Title: Mus musculus Mtmr14, Phosphatidylinositol-3,5-bisphosphate 3-phosphatase MTMR14 [Q8VEL2]

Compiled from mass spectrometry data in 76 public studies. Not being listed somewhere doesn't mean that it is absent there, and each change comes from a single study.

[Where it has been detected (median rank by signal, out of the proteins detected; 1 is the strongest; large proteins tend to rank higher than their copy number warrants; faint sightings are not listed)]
germinal vesicle oocytes — no. 30 of 3800 (2 studies, 15 to 46)
mini-oocytes — no. 55 of 6000 (1 study)
full-grown oocytes — no. 52 of 3200 (2 studies, 38 to 66)
late 1-cell embryo — no. 70 of 5200 (2 studies, 45 to 96)
late 2-cell embryo — no. 75 of 5200 (2 studies, 48 to 100)
1-cell embryo — no. 60 of 2000 (2 studies, 56 to 64)
MII oocytes — no. 83 of 3800 (4 studies, 49 to 100)
2-cell embryo — no. 60 of 1800 (2 studies, 56 to 63)
metaphase II oocytes — no. 61 of 1600 (1 study)
8-cell embryo — no. 70 of 1900 (4 studies, 62 to 120)
4-cell embryo — no. 70 of 1700 (4 studies, 62 to 100)
oocytes and preimplantation embryos — no. 96 of 2600 (1 study)
oocytes — no. 100 of 2000 (8 studies, middle half 72 to 120)
morula — no. 120 of 2400 (4 studies, 78 to 230)
blastocyst — no. 560 of 4200 (5 studies, 260 to 2400)
ovary — no. 2400 of 7900 (1 study)
cardiomyocytes — no. 2200 of 5500 (1 study)
round spermatids — no. 2600 of 7000 (1 study)
spermatogonia — no. 2800 of 7300 (1 study)
B cells — no. 2700 of 7000 (2 studies, 1500 to 3900)
ML-1 cells — no. 3300 of 7000 (1 study)
MutuDC cells — no. 3200 of 6400 (1 study)
spermatocytes — no. 3400 of 7000 (1 study)
Hepa 1-6 cells — no. 3700 of 7800 (1 study)
activated B cells — no. 3700 of 7800 (2 studies, 3300 to 4100)
embryonic stem cells — no. 3800 of 7200 (7 studies, 2800 to 5200)
brain — no. 3700 of 6600 (3 studies, 1100 to 6600)
bone marrow inflammatory monocytes — no. 3800 of 6700 (1 study)
glomeruli — no. 4800 of 9700 (1 study)
spinal cord macrophages — no. 4500 of 8400 (1 study)
podocytes — no. 4300 of 7400 (1 study)
retina — no. 4400 of 7300 (1 study)
testis — no. 5100 of 9600 (2 studies, 4400 to 5700)
MH22a cells — no. 4200 of 6300 (1 study)
J774A.1 cells — no. 4100 of 5900 (1 study)
MIN6 cells — no. 4800 of 8300 (1 study)
liver — no. 4200 of 6400 (5 studies, 1800 to 5800)
Th2 cells — no. 4600 of 7200 (1 study)
kidney — no. 5200 of 9000 (2 studies, 4600 to 5800)
bone marrow-derived macrophages — no. 4900 of 7800 (3 studies, 2500 to 4900)
CD8+ T cells — no. 4900 of 7700 (3 studies, 3500 to 5200)
striatum — no. 5300 of 8800 (1 study)
embryonic fibroblasts — no. 5400 of 9000 (1 study)
IMG microglial cells — no. 5200 of 8100 (1 study)
microglia — no. 5000 of 7400 (1 study)
gonadal white adipocytes — no. 5200 of 7600 (1 study)
stomach — no. 5300 of 7700 (1 study)
hepatoma cells — no. 5800 of 8600 (1 study)
spleen — no. 5800 of 8500 (4 studies, 5100 to 6100)

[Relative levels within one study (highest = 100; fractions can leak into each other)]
germinal vesicle oocytes 100, 1-cell embryo 83, 2-cell embryo 77, 4-cell embryo 73, down to blastocyst 13
4-cell embryo 100, late 2-cell embryo 97, late 1-cell embryo 93, MII oocytes 87, down to blastocyst 16

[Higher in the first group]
B cells purified from lymph nodes of adult C57BL/6 mice; anti-CD40 (40 h) vs naive: 1.6x (n=3)
B cells purified from lymph nodes of adult C57BL/6 mice; anti-CD40 + IL-4 (40 h) vs naive: 2.5x (n=3)
B cells purified from lymph nodes of adult C57BL/6 mice; anti-IgM (40 h) vs naive: 3.7x (n=3)
B cells purified from lymph nodes of adult C57BL/6 mice; anti-IgM + anti-CD40 (40 h) vs naive: 3.8x (n=3); this study has 2 more such comparisons
primary CD4+ T cells from mice transduced with a Foxk1 vector vs primary CD4+ T cells from mice transduced with an empty vector; FOXK1 overexpression vs empty vector, both activated with CD3/CD28 for 48 h: 1.9x (n=4)
CD8+ T cells from wild-type mice; CD3/CD28 stimulation for 48 h vs not stimulated, Foxk1 knockout: 1.7x (n=4)
immortalized adult-derived mouse microglial (IMG) cells; LPS (24 h) vs untreated, in wild type cells: 1.7x (n=3)
immortalized adult-derived mouse microglial (IMG) cells; LPS (24 h) vs untreated, in Kdm5b knockout cells: 1.6x (n=3)
cytoplasmic fraction of livers from 3-month-old C57BL/6 mice; hepatocyte-specific Atg7 knockout vs control: 1.8x
macrophages differentiated in culture from mouse Hoxb8 progenitors with M-CSF; LPS (100 ng/ml, 24 h) vs untrained: 1.9x (n=4)
macrophages differentiated in culture from mouse Hoxb8 progenitors with M-CSF; poly(I:C) (10 µg/ml, 24 h) vs untrained: 1.8x (n=4)
oocytes isolated from mouse ovaries; postnatal day 5 vs day 2: 7.4x (n=6)
oocytes isolated from mouse ovaries; postnatal day 15 vs day 10: 2.2x (n=6)
sorted male germ cells from mouse testis; round spermatids vs late diplotene spermatocytes: 2.3x (n=3)

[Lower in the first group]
splenic B cells from Cd23-cre mice activated for 24 h on CD40L-expressing feeder cells with IL-4; Eif4a1 knockout vs wild type: 1.9x (n=3)
splenic follicular B cells from mice, sorted and activated in culture with anti-IgM and IL-4 for 24 h; Myc knockout vs control: 1.5x (n=3)
splenic CD23+ B cells from mice, purified and stimulated in vitro; TLR9 ligand added vs none, in wild-type B cells stimulated with anti-IgM and anti-CD40: 2x (n=4)
splenic CD23+ B cells from mice, purified and stimulated in vitro; TLR9 ligand added vs none, in Rock1 knockout B cells stimulated with anti-IgM and anti-CD40: 1.9x (n=4)
blastocysts from C57BL/6J female x PWK/PhJ male mice, cultured in vitro from 8-cell embryos vs full-grown oocytes of C57BL/6J female mice; blastocyst vs full-grown oocyte: 80x (n=2)
livers of adult female mice after 24 h fasting; hepatocyte Tsc1 knockout with RagA GTP vs wild type: 1.4x (n=4)
liver of mice; liver-specific Lonp1 knockout vs wild type: 2.4x (n=3)
cytoplasmic fraction of livers from 3-month-old C57BL/6 mice; p62 T352A knock-in vs p62 wild type, both with hepatocyte Atg7 knockout: 2x
oocyte-like cells (mini-oocytes) induced in culture from mouse embryonic stem cells vs fully grown oocytes collected from ovaries of mice; 4F mini-oocytes (day 21) vs in vivo fully grown oocytes: 2.4x (n=3)
oocyte-like cells (mini-oocytes) induced in culture from mouse embryonic stem cells vs fully grown oocytes collected from ovaries of mice; 8F mini-oocytes (day 21) vs in vivo fully grown oocytes: 2.1x (n=3)
mouse oocytes and pre-implantation embryos, zona pellucida removed; morula vs 8-cell embryo: 1.8x (n=2)
sorted male germ cells from mouse testis; early diplotene vs late pachytene spermatocytes: 1.7x (n=3)

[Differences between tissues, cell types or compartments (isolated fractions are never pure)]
Mus musculus; liver vs brain: 1.5x higher (n=2)

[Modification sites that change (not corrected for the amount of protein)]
S528 phosphorylation (Q8VEL2): 3T3-L1 adipocytes differentiated in culture from fibroblasts; BCNU and auranofin (2 h) vs untreated, both stimulated with insulin: 2x lower (n=4)
S528 phosphorylation (Q8VEL2): 3T3-L1 adipocytes differentiated in culture from fibroblasts; insulin stimulation vs no insulin, both untreated: quantified only in control insulin (n=4)
S528 phosphorylation (Q8VEL2): mouse 3T3-L1 adipocytes differentiated in culture; insulin (100 nM, 10 min) vs no insulin, in control cells: quantified only in control insulin (n=6)
S528 phosphorylation (Q8VEL2): mouse 3T3-L1 adipocytes differentiated in culture; insulin (100 nM, 10 min) vs no insulin, in dexamethasone-treated cells: quantified only in dex insulin (n=4)
S528 phosphorylation (Q8VEL2): mouse 3T3-L1 adipocytes differentiated in culture; insulin (100 nM, 10 min) vs no insulin, in MPQ-treated cells: quantified only in MPQ insulin (n=4)
S528 phosphorylation (Q8VEL2): mouse 3T3-L1 adipocytes differentiated in culture; dexamethasone vs untreated, both insulin-stimulated: 1.6x higher (n=4)
S528 phosphorylation (Q8VEL2): mouse 3T3-L1 adipocytes differentiated in culture; antimycin A vs untreated, both insulin-stimulated: 2.4x lower (n=4)
S622 phosphorylation (Q8VEL2): mouse embryonic stem cells grown in SILAC medium; etoposide (0.5 µM, 4 h) vs untreated: 1.8x lower (n=2)
S624 phosphorylation (Q8VEL2): mouse 3T3-L1 adipocytes differentiated in culture; insulin (100 nM, 10 min) vs no insulin, in MPQ-treated cells: quantified only in MPQ insulin (n=4)
S624 phosphorylation (Q8VEL2): mouse 3T3-L1 adipocytes differentiated in culture; chronic insulin vs untreated, both insulin-stimulated: 5x lower (n=4)
S644 phosphorylation (Q8VEL2): Erk1-knockout, Erk2-null mouse embryonic stem cells expressing analogue-sensitive Erk2 Q103A and inducible cRAF-ErT2; 4OHT induction of cRAF-ErT2 (2 h) vs non-induced, both with DMSO: 3.5x higher (n=3)
S644 phosphorylation (Q8VEL2): Erk1-knockout, Erk2-null mouse embryonic stem cells expressing analogue-sensitive Erk2 Q103A and inducible cRAF-ErT2; 1-NM-PP1 vs DMSO pretreatment, both with 4OHT induction: 3.3x lower (n=3)